Mus musculus Znf276 (Zinc finger protein 276)

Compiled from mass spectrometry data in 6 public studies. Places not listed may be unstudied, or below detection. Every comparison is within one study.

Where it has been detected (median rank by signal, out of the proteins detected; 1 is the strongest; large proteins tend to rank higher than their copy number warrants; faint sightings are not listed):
microglia — #3800 of 8300 (2 studies, 3300 to 4300)
MutuDC cells — #4300 of 6400 (1 study)
thoracic aorta — #4900 of 7900 (1 study)

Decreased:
activated vs naive [primary B cells from mouse lymph nodes]: 2.6× (n=3)
LPS and IL-4 (24 h) vs naive [CD19+ B cells sorted from lymph nodes of adult C57BL/6 mice]: 9.4× (n=3)
anti-CD40 (40 h) vs naive [B cells purified from lymph nodes of adult C57BL/6 mice]: 4.9× (n=3)
anti-CD40 + IL-4 (40 h) vs naive [B cells purified from lymph nodes of adult C57BL/6 mice]: 2.2× (n=3)
anti-IgM (40 h) vs naive [B cells purified from lymph nodes of adult C57BL/6 mice]: 7.6× (n=3)
anti-IgM + anti-CD40 (40 h) vs naive [B cells purified from lymph nodes of adult C57BL/6 mice]: 17× (n=3); this study has 2 more such comparisons

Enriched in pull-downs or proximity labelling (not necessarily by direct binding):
HOXA5 pull-down vs IgG control [chromatin immunoprecipitates from formaldehyde-crosslinked lung of C57BL/6N mice]: quantified only in HOXA5 (n=4)